# HOMER2 homer homolog 2 (Drosophila) in Equus caballus [ENSECAP00000021200]

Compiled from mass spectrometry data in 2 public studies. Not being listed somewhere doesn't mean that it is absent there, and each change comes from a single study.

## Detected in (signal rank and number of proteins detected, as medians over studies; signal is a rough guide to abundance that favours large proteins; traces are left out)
• left ventricle	rank 2000 of 3600 (2 studies, 1700 to 2300)
• left atrium	rank 2400 of 4500 (1 study)
• right ventricle	rank 2500 of 4600 (1 study)
• right atrium	rank 2900 of 4800 (1 study)